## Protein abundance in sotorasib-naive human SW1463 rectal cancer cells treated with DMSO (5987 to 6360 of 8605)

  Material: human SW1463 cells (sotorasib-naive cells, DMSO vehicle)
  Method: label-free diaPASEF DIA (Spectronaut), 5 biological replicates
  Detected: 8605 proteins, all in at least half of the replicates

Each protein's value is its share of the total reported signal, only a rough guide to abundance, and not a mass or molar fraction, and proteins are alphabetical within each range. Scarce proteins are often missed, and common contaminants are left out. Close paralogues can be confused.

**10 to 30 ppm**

| Symbol | Protein |
| --- | --- |
| ACE2 | Angiotensin-converting enzyme 2 |
| ACTR6 | Actin-related protein 6 |
| ACTR8 | Actin-related protein 8 |
| ADAT3 | Probable inactive tRNA-specific adenosine deaminase-like protein 3 |
| ADH1C | Alcohol dehydrogenase 1C |
| AGGF1 | Angiogenic factor with G patch and FHA domains 1 |
| AIRIM | AFG2-interacting ribosome maturation factor |
| AKAP10 | A-kinase anchor protein 10, mitochondrial |
| AKTIP | AKT-interacting protein |
| AMZ2 | Archaemetzincin-2 |
| ANGEL2 | Protein angel homolog 2 |
| ANKRD27 | Ankyrin repeat domain-containing protein 27 |
| ANKRD49 | Ankyrin repeat domain-containing protein 49 |
| AP5S1 | AP-5 complex subunit sigma-1 |
| APCS | Serum amyloid P-component |
| ARHGAP10 | Rho GTPase-activating protein 10 |
| ARID4B | AT-rich interactive domain-containing protein 4B |
| ARL14EP | ARL14 effector protein |
| ARL6 | ADP-ribosylation factor-like protein 6 |
| ATN1 | Atrophin-1 |
| ATP13A2 | Polyamine-transporting ATPase 13A2 |
| ATXN3 | Ataxin-3 |
| B4E1Z4 | Complement C2 |
| BAG1 | BAG family molecular chaperone regulator 1 |
| BAP1 | Ubiquitin carboxyl-terminal hydrolase BAP1 |
| BCAS3 | BCAS3 microtubule associated cell migration factor |
| BCR | Breakpoint cluster region protein |
| BICDL2 | BICD family-like cargo adapter 2 |
| BORCS7 | BLOC-1-related complex subunit 7 |
| BRD1 | Bromodomain-containing protein 1 |
| BRMS1 | Breast cancer metastasis-suppressor 1 |
| BRMS1L | Breast cancer metastasis-suppressor 1-like protein |
| C1D | Nuclear nucleic acid-binding protein C1D |
| C1GALT1 | Glycoprotein-N-acetylgalactosamine 3-beta-galactosyltransferase 1 |
| C1orf198 | Uncharacterized protein C1orf198 |
| C5orf24 | UPF0461 protein C5orf24 |
| C6orf89 | Bombesin receptor-activated protein C6orf89 |
| CALML4 | Calmodulin-like protein 4 |
| CAMK1D | Calcium/calmodulin-dependent protein kinase type 1D |
| CAPN13 | Calpain-13 |
| CCDC120 | Coiled-coil domain-containing protein 120 |
| CCDC127 | Coiled-coil domain-containing protein 127 |
| CCNT1 | Cyclin-T1 |
| CD109 | CD109 antigen |
| CDCA5 | Sororin |
| CDCA7L | Cell division cycle-associated 7-like protein |
| CDYL | Chromodomain Y-like protein |
| CELF2 | CUGBP Elav-like family member 2 |
| CEMIP | Cell migration-inducing and hyaluronan-binding protein |
| CENPC | Centromere protein C |
| CEP131 | Centrosomal protein of 131 kDa |
| CEP250 | Centrosome-associated protein CEP250 |
| CEP41 | Centrosomal protein of 41 kDa |
| CERS1 | Ceramide synthase 1 |
| CFAP36 | Cilia- and flagella-associated protein 36 |
| CHCHD1 | Small ribosomal subunit protein mS37 |
| CHD9 | Chromodomain-helicase-DNA-binding protein 9 |
| CHKA | Choline kinase alpha |
| CIZ1 | Cip1-interacting zinc finger protein |
| CNEP1R1 | Nuclear envelope phosphatase-regulatory subunit 1 |
| COBLL1 | Cordon-bleu protein-like 1 |
| COL2A1 | Collagen alpha-1(II) chain |
| COL4A2 | Collagen alpha-2(IV) chain |
| COX16 | Cytochrome c oxidase assembly protein COX16 homolog, mitochondrial |
| CPAP | Centrosomal P4.1-associated protein |
| CRBN | Protein cereblon |
| CRLF3 | Cytokine receptor-like factor 3 |
| CUEDC2 | CUE domain-containing protein 2 |
| CWC25 | Pre-mRNA-splicing factor CWC25 homolog |
| CXCL16 | C-X-C motif chemokine 16 |
| CYBRD1 | Plasma membrane ascorbate-dependent reductase CYBRD1 |
| CYP3A4 | Cytochrome P450 3A4 |
| DCAF10 | DDB1- and CUL4-associated factor 10 |
| DCAF6 | DDB1- and CUL4-associated factor 6 |
| DCLK1 | Serine/threonine-protein kinase DCLK1 |
| DEPDC7 | DEP domain-containing protein 7 |
| DESI2 | Deubiquitinase DESI2 |
| DGKQ | Diacylglycerol kinase theta |
| DHRS13 | Dehydrogenase/reductase SDR family member 13 |
| DHX40 | Probable ATP-dependent RNA helicase DHX40 |
| DNAH1 | Dynein axonemal heavy chain 1 |
| DNAJA4 | DnaJ homolog subfamily A member 4 |
| DNAJB14 | DnaJ homolog subfamily B member 14 |
| DNAJB4 | DnaJ homolog subfamily B member 4 |
| DPP8 | Dipeptidyl peptidase 8 |
| DST | Dystonin |
| DTNB | Dystrobrevin beta |
| DVL2 | Segment polarity protein dishevelled homolog DVL-2 |
| EIF1B | Eukaryotic translation initiation factor 1b |
| ELMO2 | Engulfment and cell motility protein 2 |
| ENPP4 | Bis(5'-adenosyl)-triphosphatase ENPP4 |
| EPHA1 | Ephrin type-A receptor 1 |
| EPHX4 | Epoxide hydrolase 4 |
| EPS8L1 | Epidermal growth factor receptor kinase substrate 8-like protein 1 |
| ERBB3 | Receptor tyrosine-protein kinase erbB-3 |
| ERCC1 | DNA excision repair protein ERCC-1 |
| ETNK1 | Ethanolamine kinase 1 |
| FAM32A | Protein FAM32A |
| FAM76B | Protein FAM76B |
| FAM83F | Protein FAM83F |
| FHOD1 | FH1/FH2 domain-containing protein 1 |
| FMO5 | Flavin-containing monooxygenase 5 |
| FPGS | Folylpolyglutamate synthase, mitochondrial |
| GALNS | N-acetylgalactosamine-6-sulfatase |
| GGT7 | Glutathione hydrolase 7 |
| GMPR | GMP reductase 1 |
| GNE | Bifunctional UDP-N-acetylglucosamine 2-epimerase/N-acetylmannosamine kinase |
| GNG4 | Guanine nucleotide-binding protein G(I)/G(S)/G(O) subunit gamma-4 |
| GORASP1 | Golgi reassembly-stacking protein 1 |
| GPATCH2 | G patch domain-containing protein 2 |
| GPX8 | Glutathione peroxidase |
| GRN | Progranulin |
| GTF2A1 | Transcription initiation factor IIA subunit 1 |
| GTPBP3 | 5-taurinomethyluridine-[tRNA] synthase subunit GTPB3, mitochondrial |
| HAUS6 | HAUS augmin-like complex subunit 6 |
| HEATR5A | HEAT repeat-containing protein 5A |
| HEATR6 | HEAT repeat-containing protein 6 |
| HEMK1 | MTRF1L release factor glutamine methyltransferase |
| HJURP | Holliday junction recognition protein |
| HMGA2 | High mobility group protein HMGI-C |
| HMGN3 | High mobility group nucleosome-binding domain-containing protein 3 |
| HMGN5 | High mobility group nucleosome-binding domain-containing protein 5 |
| HOMER1 | Homer protein homolog 1 |
| HSBP1 | Heat shock factor-binding protein 1 |
| HSD11B2 | 11-beta-hydroxysteroid dehydrogenase type 2 |
| HSD17B2 | 17-beta-hydroxysteroid dehydrogenase type 2 |
| HUS1 | Checkpoint protein HUS1 |
| ICA1 | Islet cell autoantigen 1 |
| IFT122 | Intraflagellar transport protein 122 homolog |
| IFT22 | Intraflagellar transport protein 22 homolog |
| IFT56 | Intraflagellar transport protein 56 |
| IGF1R | Insulin-like growth factor 1 receptor |
| IL1RN | Interleukin-1 receptor antagonist protein |
| ING1 | Inhibitor of growth protein 1 |
| INPP5B | Type II inositol 1,4,5-trisphosphate 5-phosphatase |
| INPP5K | Inositol polyphosphate 5-phosphatase K |
| INTS15 | Integrator complex subunit 15 |
| IQCB1 | IQ calmodulin-binding motif-containing protein 1 |
| ITFG1 | T-cell immunomodulatory protein |
| IVNS1ABP | Influenza virus NS1A-binding protein |
| JMJD1C | Probable JmjC domain-containing histone demethylation protein 2C |
| KBTBD4 | Kelch repeat and BTB domain-containing protein 4 |
| KBTBD6 | Kelch repeat and BTB domain-containing protein 6 |
| KCNAB2 | Voltage-gated potassium channel subunit beta-2 |
| KDM5B | Lysine-specific demethylase 5B |
| KDM8 | Bifunctional peptidase and arginyl-hydroxylase JMJD5 |
| KHDC4 | KH homology domain-containing protein 4 |
| KIF20B | Kinesin-like protein KIF20B |
| KNL1 | Outer kinetochore KNL1 complex subunit KNL1 |
| LDB1 | LIM domain-binding protein 1 |
| LENG9 | Leukocyte receptor cluster member 9 |
| LGALS7 | Galectin-7 |
| LIX1L | LIX1-like protein |
| LMBRD2 | G-protein coupled receptor-associated protein LMBRD2 |
| LRCH3 | DISP complex protein LRCH3 |
| LRRC14 | Leucine-rich repeat-containing protein 14 |
| LTBR | Lymphotoxin beta receptor |
| MACO1 | Macoilin |
| MAN2A2 | Alpha-mannosidase 2x |
| MAP3K7 | Mitogen-activated protein kinase kinase kinase 7 |
| MAPKAP1 | Target of rapamycin complex 2 subunit MAPKAP1 |
| MARVELD2 | MARVEL domain-containing protein 2 |
| MAU2 | MAU2 chromatid cohesion factor homolog |
| MBP | Myelin basic protein |
| MBTD1 | MBT domain-containing protein 1 |
| MCRS1 | Microspherule protein 1 |
| MED13 | Mediator of RNA polymerase II transcription subunit 13 |
| MED8 | Mediator of RNA polymerase II transcription subunit 8 |
| MFGE8 | Lactadherin |
| MFSD12 | Major facilitator superfamily domain-containing protein 12 |
| MFSD6 | Major facilitator superfamily domain-containing protein 6 |
| MGAT3 | Beta-1,4-mannosyl-glycoprotein 4-beta-N-acetylglucosaminyltransferase |
| MGAT4A | Alpha-1,3-mannosyl-glycoprotein 4-beta-N-acetylglucosaminyltransferase A |
| MIF4GD | MIF4G domain-containing protein |
| MIS18A | Protein Mis18-alpha |
| MITD1 | MIT domain-containing protein 1 |
| MMAA | Methylmalonic aciduria type A protein, mitochondrial |
| MMACHC | Cyanocobalamin reductase / alkylcobalamin dealkylase |
| MPRIP | Myosin phosphatase Rho interacting protein |
| MRTFB | Myocardin-related transcription factor B |
| MSANTD7 | Myb/SANT-like DNA-binding domain-containing protein 7 |
| MSH4 | MutS protein homolog 4 |
| MTFR1L | Mitochondrial fission regulator 1-like |
| MYL2 | Myosin light chain 2 |
| MYO5A | Unconventional myosin-Va |
| N4BP1 | NEDD4-binding protein 1 |
| NADK | NAD kinase |
| NARF | Nuclear prelamin A recognition factor |
| NCR3LG1 | Natural cytotoxicity triggering receptor 3 ligand 1 |
| NEPRO | Nucleolus and neural progenitor protein |
| NEU3 | Sialidase-3 |
| NF2 | Merlin |
| NFKBIB | NF-kappa-B inhibitor beta |
| NLRX1 | NLR family member X1 |
| NOS1AP | Carboxyl-terminal PDZ ligand of neuronal nitric oxide synthase protein |
| NR2F2 | COUP transcription factor 2 |
| NSD3 | Histone-lysine N-methyltransferase NSD3 |
| NSMCE2 | E3 SUMO-protein ligase NSE2 |
| NSRP1 | Nuclear speckle splicing regulatory protein 1 |
| NUDT11 | Diphosphoinositol polyphosphate phosphohydrolase 3-beta |
| NUDT12 | NAD-capped RNA hydrolase NUDT12 |
| NUP42 | Nucleoporin NUP42 |
| OIP5 | Protein Mis18-beta |
| OPTN | Optineurin |
| ORAI1 | Calcium release-activated calcium channel protein 1 |
| ORC6 | Origin recognition complex subunit 6 |
| OVCA2 | Esterase OVCA2 |
| PABPC3 | Polyadenylate-binding protein 3 |
| PALLD | Palladin |
| PARP10 | Protein mono-ADP-ribosyltransferase PARP10 |
| PATZ1 | POZ-, AT hook-, and zinc finger-containing protein 1 |
| PCGF1 | Polycomb group RING finger protein 1 |
| PCNT | Pericentrin |
| PDE4D | 3',5'-cyclic-AMP phosphodiesterase 4D |
| PDE8B | High affinity cAMP-specific and IBMX-insensitive 3',5'-cyclic phosphodiesterase 8B |
| PDK2 | [Pyruvate dehydrogenase (acetyl-transferring)] kinase isozyme 2, mitochondrial |
| PDSS1 | All trans-polyprenyl-diphosphate synthase PDSS1 |
| PHF20L1 | PHD finger protein 20-like protein 1 |
| PHLDB2 | Pleckstrin homology-like domain family B member 2 |
| PHYH | phytanoyl-CoA dioxygenase |
| PIEZO1 | Piezo-type mechanosensitive ion channel component 1 |
| PIKFYVE | 1-phosphatidylinositol 3-phosphate 5-kinase |
| PINX1 | PIN2/TERF1-interacting telomerase inhibitor 1 |
| PIP4K2B | Phosphatidylinositol 5-phosphate 4-kinase type-2 beta |
| PLCG2 | 1-phosphatidylinositol 4,5-bisphosphate phosphodiesterase gamma-2 |
| PLEKHA2 | Pleckstrin homology domain-containing family A member 2 |
| PLXNA4 | Plexin-A4 |
| PMF1 | Polyamine-modulated factor 1 |
| POLE2 | DNA polymerase epsilon subunit 2 |
| POLR2M | DNA-directed RNA polymerase II subunit GRINL1A |
| POLR3G | DNA-directed RNA polymerase III subunit RPC7 |
| POLR3H | DNA-directed RNA polymerase III subunit RPC8 |
| POMGNT1 | Protein O-linked-mannose beta-1,2-N-acetylglucosaminyltransferase 1 |
| POMGNT2 | Protein O-linked-mannose beta-1,4-N-acetylglucosaminyltransferase 2 |
| PRDM10 | PR domain zinc finger protein 10 |
| PRR15L | Proline-rich protein 15-like protein |
| PTCD2 | Pentatricopeptide repeat-containing protein 2, mitochondrial |
| PTK6 | Protein-tyrosine kinase 6 |
| PTP4A1 | Protein tyrosine phosphatase type IVA 1 |
| PTPN3 | Tyrosine-protein phosphatase non-receptor type 3 |
| RAB28 | Ras-related protein Rab-28 |
| RAB3A | Ras-related protein Rab-3A |
| RAI1 | Retinoic acid-induced protein 1 |
| RAI14 | Ankycorbin |
| RAP2A | Ras-related protein Rap-2a |
| RAPGEF1 | Rap guanine nucleotide exchange factor 1 |
| RASAL2 | Ras GTPase-activating protein nGAP |
| RBM38 | RNA-binding protein 38 |
| REEP4 | Receptor expression-enhancing protein 4 |
| RFFL | E3 ubiquitin-protein ligase rififylin |
| RHOBTB3 | Rho-related BTB domain-containing protein 3 |
| RHOF | Rho-related GTP-binding protein RhoF |
| RMND5A | E3 ubiquitin-protein transferase RMND5A |
| RND3 | Rho-related GTP-binding protein RhoE |
| RNF128 | E3 ubiquitin-protein ligase RNF128 |
| RNF25 | E3 ubiquitin-protein ligase RNF25 |
| RNF34 | E3 ubiquitin-protein ligase RNF34 |
| RNF5 | E3 ubiquitin-protein ligase RNF5 |
| RRAS | Ras-related protein R-Ras |
| RUFY2 | RUN and FYVE domain-containing protein 2 |
| RUNDC1 | RUN domain-containing protein 1 |
| RUSC1 | AP-4 complex accessory subunit RUSC1 |
| SAMD4A | Protein Smaug homolog 1 |
| SAMD4B | Protein Smaug homolog 2 |
| SAP30 | Histone deacetylase complex subunit SAP30 |
| SBF1 | Myotubularin-related protein 5 |
| SCAF1 | Splicing factor, arginine/serine-rich 19 |
| SCAP | Sterol regulatory element-binding protein cleavage-activating protein |
| SCYL3 | Protein-associating with the carboxyl-terminal domain of ezrin |
| SDC1 | Syndecan-1 |
| SELENOS | Selenoprotein S |
| SENP1 | Sentrin-specific protease 1 |
| SERAC1 | Protein SERAC1 |
| SERGEF | Secretion-regulating guanine nucleotide exchange factor |
| SH3BP4 | SH3 domain-binding protein 4 |
| SINHCAF | SIN3-HDAC complex-associated factor |
| SIRT6 | NAD-dependent protein deacylase sirtuin-6 |
| SIRT7 | NAD-dependent protein deacetylase sirtuin-7 |
| SLBP | Histone RNA hairpin-binding protein |
| SLC18B1 | MFS-type transporter SLC18B1 |
| SLC20A2 | Sodium-dependent phosphate transporter 2 |
| SLC25A25 | Mitochondrial adenyl nucleotide antiporter SLC25A25 |
| SLC29A3 | Equilibrative nucleoside transporter 3 |
| SLC35D2 | Nucleotide sugar transporter SLC35D2 |
| SLC38A7 | Sodium-coupled neutral amino acid transporter 7 |
| SLC39A3 | Solute carrier family 39 member 3 |
| SLX4 | Structure-specific endonuclease subunit SLX4 |
| SMAD3 | Mothers against decapentaplegic homolog 3 |
| SMAD5 | Mothers against decapentaplegic homolog 5 |
| SMPDL3A | Cyclic GMP-AMP phosphodiesterase SMPDL3A |
| SMYD2 | N-lysine methyltransferase SMYD2 |
| SMYD4 | Protein-lysine N-methyltransferase SMYD4 |
| SNAPC4 | snRNA-activating protein complex subunit 4 |
| SNUPN | Snurportin-1 |
| SP1 | Transcription factor Sp1 |
| SPATS2 | Spermatogenesis-associated serine-rich protein 2 |
| SPC25 | Kinetochore protein Spc25 |
| SPRY2 | Protein sprouty homolog 2 |
| SSBP3 | Single-stranded DNA-binding protein 3 |
| ST6GALNAC4 | Alpha-N-acetyl-neuraminyl-2,3-beta-galactosyl-1,3-N-acetyl-galactosaminide alpha-2,6-sialyltransferase |
| STAT2 | Signal transducer and activator of transcription 2 |
| SUN2 | SUN domain-containing protein 2 |
| SUPT7L | STAGA complex 65 subunit gamma |
| SUSD6 | Sushi domain-containing protein 6 |
| SYBU | Syntabulin |
| SZT2 | KICSTOR complex protein SZT2 |
| TACC3 | Transforming acidic coiled-coil-containing protein 3 |
| TANGO6 | Transport and Golgi organization protein 6 homolog |
| TARS3 | Threonine--tRNA ligase 2, cytoplasmic |
| TASOR2 | Transcription activation suppressor family member 2 |
| TASP1 | Threonine aspartase 1 |
| TCF20 | Transcription factor 20 |
| TENT2 | Poly(A) RNA polymerase GLD2 |
| TGFBR1 | TGF-beta receptor type-1 |
| TIMM10 | Mitochondrial import inner membrane translocase subunit Tim10 |
| TM7SF2 | Delta(14)-sterol reductase TM7SF2 |
| TMCO4 | Transmembrane and coiled-coil domain-containing protein 4 |
| TMEM126B | Complex I assembly factor TMEM126B, mitochondrial |
| TMEM138 | Transmembrane protein 138 |
| TMEM161B | Transmembrane protein 161B |
| TMEM164 | Transmembrane protein 164 |
| TMEM168 | Transmembrane protein 168 |
| TMEM181 | Transmembrane protein 181 |
| TMEM248 | Transmembrane protein 248 |
| TMEM63B | Mechanosensitive cation channel TMEM63B |
| TMT1A | Thiol S-methyltransferase TMT1A |
| TNFRSF10A | Tumor necrosis factor receptor superfamily member 10A |
| TNIP1 | TNFAIP3-interacting protein 1 |
| TRAF5 | TNF receptor-associated factor 5 |
| TRAF7 | E3 ubiquitin-protein ligase TRAF7 |
| TRAPPC12 | Trafficking protein particle complex subunit 12 |
| TRIM14 | Tripartite motif-containing protein 14 |
| TRIM36 | E3 ubiquitin-protein ligase TRIM36 |
| TRMT61B | tRNA (adenine(58)-N(1))-methyltransferase, mitochondrial |
| TSC1 | Hamartin |
| TSKU | Tsukushi |
| TTC17 | Tetratricopeptide repeat domain 17 |
| TTC21B | Tetratricopeptide repeat protein 21B |
| TTN | Titin |
| TUBGCP6 | Gamma-tubulin complex component 6 |
| TXNDC15 | Thioredoxin domain-containing protein 15 |
| TXNDC16 | Thioredoxin domain-containing protein 16 |
| TYSND1 | Peroxisomal leader peptide-processing protease |
| U3KQP1 | Asparagine synthetase domain-containing protein 1 |
| UBE2F | NEDD8-conjugating enzyme UBE2F |
| UBQLN2 | Ubiquilin-2 |
| UBQLN4 | Ubiquilin-4 |
| UNK | RING finger protein unkempt homolog |
| UPF3A | Regulator of nonsense transcripts 3A |
| VAMP4 | Vesicle-associated membrane protein 4 |
| VEZF1 | Vascular endothelial zinc finger 1 |
| VGLL4 | Transcription cofactor vestigial-like protein 4 |
| VPS13D | Intermembrane lipid transfer protein VPS13D |
| VPS26C | Vacuolar protein sorting-associated protein 26C |
| VPS41 | Vacuolar protein sorting-associated protein 41 homolog |
| WAC | WW domain-containing adapter protein with coiled-coil |
| WDR24 | GATOR2 complex protein WDR24 |
| WDR59 | GATOR2 complex protein WDR59 |
| WDR7 | WD repeat-containing protein 7 |
| WWOX | WW domain-containing oxidoreductase |
| YAE1 | Protein YAE1 homolog |
| YIF1B | Protein YIF1B |
| ZBTB11 | Zinc finger and BTB domain-containing protein 11 |
| ZC3H7B | Zinc finger CCCH domain-containing protein 7B |
| ZCCHC9 | Zinc finger CCHC domain-containing protein 9 |
| ZFAND6 | AN1-type zinc finger protein 6 |
| ZFYVE26 | Zinc finger FYVE domain-containing protein 26 |
| ZKSCAN1 | Zinc finger protein with KRAB and SCAN domains 1 |
| ZMYM1 | Zinc finger MYM-type protein 1 |
| ZNF629 | Zinc finger protein 629 |
| ZNF654 | Zinc finger protein 654 |
| ZNF813 | Zinc finger protein 813 |
| ZNRF2 | E3 ubiquitin-protein ligase ZNRF2 |
| ZYG11B | Protein zyg-11 homolog B |